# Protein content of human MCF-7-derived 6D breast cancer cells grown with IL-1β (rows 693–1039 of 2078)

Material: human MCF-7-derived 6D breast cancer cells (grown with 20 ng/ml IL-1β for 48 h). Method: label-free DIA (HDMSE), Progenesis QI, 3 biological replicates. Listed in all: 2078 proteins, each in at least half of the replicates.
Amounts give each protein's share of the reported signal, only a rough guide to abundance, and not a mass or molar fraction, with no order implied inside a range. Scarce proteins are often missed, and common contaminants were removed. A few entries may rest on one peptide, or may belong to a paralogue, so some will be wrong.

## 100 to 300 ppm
- A0A590UK80, RRM domain-containing protein
- A0A7I2YQP7, Uncharacterized protein
- A0A8Q3SIA1, Sushi domain-containing protein
- ABAT [H3BRN4]
- ABHD10 [Q9NUJ1]
- ACACA [Q13085]
- ACACB [O00763]
- ACAT1 [P24752]
- ACO1 [P21399]
- ACO2 [A2A274]
- ACTR3 [B4DXW1]
- ADAMTSL3 [P82987]
- AFG3L2 [A0A8I5QJR7]
- AK9 [Q5TCS8]
- AKAP13 [Q12802]
- AKR1C1 [Q04828]
- AKR1C2 [P52895]
- ALDH1B1 [P30837]
- ANK3 [Q12955]
- ANKHD1 [Q8IWZ3]
- ANKRD36C [A0A8J8YUB5]
- ANP32A [H0YN26]
- ANP32B [Q92688]
- APC [P25054]
- ARCN1 [B0YIW6]
- ARF6 [P62330]
- ARFGAP2 [G5E9L0]
- ARHGAP1 [Q07960]
- ARHGAP23 [A0A9L9PXS4]
- ARHGDIA [P52565]
- ARL3 [P36405]
- ARPC2 [O15144]
- ASCC3 [Q8N3C0]
- ASMTL [O95671]
- ATP1A2 [B1AKY9]
- ATP2A2 [P16615]
- ATP5PD [O75947]
- BDP1 [A0A0G2JNU3]
- BICD1 [Q96G01]
- BLTP2 [Q14667]
- BRIP1 [A0A804HL36]
- BTF3 [A0A7I2V3T6]
- CAPRIN1 [Q14444]
- CAPZA2 [P47755]
- CASP8AP2 [A0A087WTW5]
- CBR1 [P16152]
- CCAR2 [Q8N163]
- CCDC63 [Q8NA47]
- CCT3 [P49368]
- CCT6B [Q92526]
- CCZ1 [P86791]
- CCZ1B [P86790]
- CDC37 [Q16543]
- CDH1 [P12830]
- CDH23 [Q9H251]
- CDK5RAP2 [Q96SN8]
- CELSR1 [A0A6I8PRU0]
- CEP152 [O94986]
- CEP250 [Q9BV73]
- CFAP58 [Q5T655]
- CFAP74 [A0A804HLA9]
- CFH [A0A8Q3WLF7]
- CHGB [P05060]
- CKMT1A [P12532]
- CLIC4 [Q9Y696]
- CLUH [K7EIG1]
- CNDP2 [Q96KP4]
- COPG1 [Q9Y678]
- CPNE3 [O75131]
- CPS1 [P31327]
- CPT1A [P50416]
- CRYBG1 [Q9Y4K1]
- CRYBG3 [Q68DQ2]
- CTNND1 [H0YC95]
- CUL4A [Q13619]
- CYCS [C9JFR7]
- DDOST [P39656]
- DENND2A [Q9ULE3]
- DHX15 [O43143]
- DIS3 [Q9Y2L1]
- DLD [P09622]
- DLST [P36957]
- DNA2 [P51530]
- DNAH10 [Q8IVF4]
- DNAH12 [E9PG32]
- DNAH9 [Q9NYC9]
- DNAJA2 [O60884]
- DNAJC13 [O75165]
- DNM2 [P50570]
- DNM3 [Q9UQ16]
- DNMBP [A0A1B0GTX1]
- DOCK5 [Q9H7D0]
- DSTN [P60981]
- DYSF [O75923]
- ECI1 [P42126]
- EIF2S3B [Q2VIR3]
- EIF3C [Q99613]
- EIF3CL [B5ME19]
- EIF3E [A0A7I2V3S3]
- EIF3L [B0QY89]
- EIF5B [A0A087WUT6]
- ERLIN2 [E5RHW4]
- ESYT2 [A0FGR8]
- ETFB [P38117]
- FANCA [H3BNS0]
- FANCI [F8W7R3]
- FARP2 [O94887]
- FAT1 [Q14517]
- FEN1 [P39748]
- FKBP3 [Q00688]
- FLII [Q13045]
- FMN1 [Q68DA7]
- FRY [A0A2R8Y5V8]
- FYCO1 [Q9BQS8]
- GAPVD1 [Q14C86]
- GART [P22102]
- GATD3 [P0DPI2]
- GATD3B [A0A0B4J2D5]
- GCC2 [A0A8I5KVA2]
- GFPT1 [Q06210]
- GLO1 [Q04760]
- GLRX3 [O76003]
- GMPS [P49915]
- GNB1 [P62873]
- GNB2 [E7EP32]
- GNB4 [A0A7I2S2S9]
- GNS [P15586]
- GOLGB1 [Q14789]
- GOT1 [P17174]
- GTF2I [P78347]
- GTF2IRD2B [Q6EKJ0]
- H1-0 [P07305]
- H3-3B [K7ES00]
- H3BNC9, Small ribosomal subunit protein eS17
- H3C1 [P68431]
- H3C15 [Q71DI3]
- HDAC9 [Q9UKV0]
- HEATR5A [F5H619]
- HECTD4 [Q9Y4D8]
- HELZ [P42694]
- HELZ2 [Q9BYK8]
- HERC4 [Q5GLZ8]
- HMGB3 [E9PES6]
- HNRNPL [A0A3B3ITJ4]
- HSPA4L [O95757]
- IDE [A0A7I2V610]
- IDH3A [H0YL72]
- IFT172 [Q9UG01]
- IGSF10 [Q6WRI0]
- IMPDH [A0A994J749]
- IMPDH2 [H0Y4R1]
- INPP4B [E7EQN9]
- ITPR1 [Q14643]
- ITPR2 [Q14571]
- ITPR3 [Q14573]
- JUP [P14923]
- K7ERI8, Ras-related protein Rab-5C
- KHDRBS1 [Q07666]
- KIDINS220 [A0A8I5KX08]
- KIF15 [Q9NS87]
- KIF5B [P33176]
- KIF5C [O60282]
- KMT2A [Q03164]
- KNTC1 [P50748]
- KPNA1 [P52294]
- KPNA2 [A0A7I2YQE1]
- KRT20 [P35900]
- KTN1 [Q86UP2]
- L1RE1 [Q9UN81]
- LAMA5 [O15230]
- LAMP2 [A0A9L9PXQ4]
- LMAN1 [P49257]
- LMNB2 [Q03252]
- LOC400499 [M0QZD8]
- LRP1 [Q07954]
- LRRFIP1 [Q32MZ4]
- LRRK2 [Q5S007]
- M0QYT0, RRM domain-containing protein
- M0R076, Heterogeneous nuclear ribonucleoprotein L RRM domain-containing protein
- MAP3K15 [Q6ZN16]
- MARCHF10 [J3QRH7]
- MCM2 [P49736]
- MCM4 [A0A3B3IT92]
- MCM7 [P33993]
- MED23 [Q9ULK4]
- MED24 [F5GY88]
- MSH6 [P52701]
- MSI2 [Q96DH6]
- MTCL2 [O94964]
- MTMR3 [Q13615]
- MTOR [P42345]
- MYBBP1A [Q9BQG0]
- MYH2 [Q9UKX2]
- MYH4 [Q9Y623]
- MYH7B [A7E2Y1]
- MYL12B [O14950]
- MYO15A [Q9UKN7]
- MYO6 [Q9UM54]
- MYO7B [Q6PIF6]
- NAA16 [Q6N069]
- NAMPT [A0A7P0TAS5]
- NANS [Q9NR45]
- NARS1 [O43776]
- NCBP1 [Q09161]
- NCOR1 [A0A994J5B8]
- NEBL [O76041]
- NPHS1 [O60500]
- NSUN2 [Q08J23]
- NT5C2 [A0A6Q8PHP0]
- NUP98 [P52948]
- OPA1 [A0A2R8YE78]
- PABPC1L [Q4VXU2]
- PARN [A0A494C0W0]
- PCLO [Q9Y6V0]
- PDS5A [Q29RF7]
- PDS5B [Q9NTI5]
- PEDS1-UBE2V1 [I3L0A0]
- PFKM [P08237]
- PIAS3 [E9PHH8]
- PIEZO2 [Q9H5I5]
- PIR [O00625]
- PITRM1 [Q5JRX3]
- PLEKHH2 [Q8IVE3]
- PLXNC1 [O60486]
- PMS1 [P54277]
- PPL [O60437]
- PPP2R1A [C9J9C1]
- PPP2R5D [E9PFR3]
- PRMT5 [O14744]
- PRPF6 [O94906]
- PRR14L [Q5THK1]
- PSMA4 [P25789]
- PSMA5 [P28066]
- PSMA8 [Q8TAA3]
- PSMB2 [P49721]
- PSMB3 [A0A087WY10]
- PSMC1 [P62191]
- PSMC5 [P62195]
- PSMC6 [A0A087X2I1]
- PSMD1 [Q99460]
- PSMD11 [O00231]
- PSMD3 [O43242]
- PSMD6 [Q15008]
- PSME2 [Q9UL46]
- PSPC1 [Q8WXF1]
- PTPA [Q15257]
- PTPRQ [A0A087X0B9]
- RAB13 [P51153]
- RAB5A [P20339]
- RAB5B [P61020]
- RANBP1 [P43487]
- RBM39 [Q14498]
- RBMXL2 [O75526]
- RCC2 [Q9P258]
- RHOT2 [Q8IXI1]
- RICTOR [Q6R327]
- RIF1 [Q5UIP0]
- RNF40 [O75150]
- RPGRIP1L [A0A087WX34]
- RPL28 [P46779]
- RPL34 [P49207]
- RPL35A [P18077]
- RPL36 [Q9Y3U8]
- RPS15 [K7EQJ5]
- RPS17 [P08708]
- RPS27 [P42677]
- RPS27L [H0YMV8]
- RPS4Y2 [Q8TD47]
- RRBP1 [Q9P2E9]
- RRM1 [P23921]
- RRS1 [Q15050]
- RYR1 [P21817]
- S100A13 [Q99584]
- SACS [Q9NZJ4]
- SAR1A [Q9NR31]
- SAR1B [D6RD69]
- SCYL1 [Q96KG9]
- SDK1 [Q7Z5N4]
- SEPTIN2 [Q15019]
- SEPTIN7 [Q16181]
- SEPTIN9 [Q9UHD8]
- SF1 [H7C561]
- SF3B1 [O75533]
- SFXN1 [Q9H9B4]
- SH3BGRL [O75368]
- SIPA1L2 [A0A6Q8PH54]
- SKIL [P12757]
- SLC12A2 [P55011]
- SMC1A [Q14683]
- SND1 [Q7KZF4]
- SNRPA1 [P09661]
- SNRPD1 [P62314]
- SNX2 [O60749]
- SP100 [P23497]
- SPEF2 [Q9C093]
- SPTBN2 [A0A087WYQ1]
- SRRM2 [Q9UQ35]
- SRSF1 [J3KTL2]
- SRSF2 [Q01130]
- SRSF4 [Q08170]
- SRSF8 [Q9BRL6]
- ST13P4 [Q8IZP2]
- STAT1 [A0A8V8TN81]
- STMN2 [Q93045]
- STRBP [Q96SI9]
- SUMO2 [P61956]
- SUMO3 [A8MUA9]
- SVIL [O95425]
- SYAP1 [Q96A49]
- SYNE2 [A0A0C4DGK3]
- TAGLN2 [X6RJP6]
- TARS1 [P26639]
- TASOR2 [A0A8V8TMN1]
- TBC1D2 [Q9BYX2]
- TFG [A0A6Q8PH89]
- TG [H0YBR7]
- TMED10 [P49755]
- TMED9 [Q9BVK6]
- TNRC18 [O15417]
- TNS1 [A0A494C067]
- TOMM34 [Q15785]
- TPD52L1 [Q16890]
- TRIM25 [A0A3B3IUA7]
- TRIO [E7EWP2]
- TTC28 [Q96AY4]
- TTC6 [G3V3A5]
- TTK [P33981]
- U2AF2 [P26368]
- UBE2V1 [Q13404]
- UGGT1 [Q9NYU2]
- UPF1 [A0A994J4L7]
- UQCRC2 [P22695]
- USP13 [Q92995]
- USP5 [P45974]
- USP7 [Q93009]
- USP9Y [O00507]
- VAPB [O95292]
- VCL [P18206]
- VDAC3 [Q9Y277]
- VIM [P08670]
- VPS13A [Q96RL7]
- VPS35 [Q96QK1]
- WDFY4 [Q6ZS81]
- WWC2 [Q6AWC2]
- XPOT [O43592]
- YARS1 [P54577]
- YBX2 [Q9Y2T7]